Nucleus pulposus proteins in high-flexion versus normally loaded tail discs of wild-type mice

Discs at the base of the mouse tail (Ca3/4 to Ca5/6) naturally experience more flexion than discs further along (Ca6/7 to Ca8/9). In wild-type mice this proximal region shows degeneration-like remodelling of the nucleus pulposus. Here nucleus pulposus from the two regions of the same wild-type animals was compared, with each sample pooling three discs from two mice.

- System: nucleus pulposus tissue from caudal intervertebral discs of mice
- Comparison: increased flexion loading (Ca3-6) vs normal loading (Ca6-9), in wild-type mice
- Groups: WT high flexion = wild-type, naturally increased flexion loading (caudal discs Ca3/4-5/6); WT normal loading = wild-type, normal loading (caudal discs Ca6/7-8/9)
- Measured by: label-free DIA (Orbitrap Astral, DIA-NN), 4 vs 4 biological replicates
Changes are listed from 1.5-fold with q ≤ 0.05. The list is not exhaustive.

Of 3560 proteins compared, 1 was higher and 1 lower in “WT high flexion” than in “WT normal loading”.

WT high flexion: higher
- Sema3c, Semaphorin-3C — 4.8x, 4/4 agree, q=0.04

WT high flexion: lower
- Cdc42, Cell division control protein 42 homolog — 2.9x, 4/4 agree, q=0.04

Semaphorin-3C, a secreted guidance cue, is higher at the high-flexion level, and the small GTPase Cdc42 is lower. The same direction is seen at this level in Sdc4 knockout discs. Spinal level also differs in disc size and anatomy, not only in loading.